TG 18:1_20:3_22:4

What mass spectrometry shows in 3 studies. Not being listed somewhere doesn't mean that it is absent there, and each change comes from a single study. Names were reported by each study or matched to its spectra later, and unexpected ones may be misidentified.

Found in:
- A375 cells (Homo sapiens) — 1 study
- liver (Mus musculus) — 1 study
- liver tumor (Mus musculus) — 1 study
- bone marrow-derived macrophages (Mus musculus) — 1 study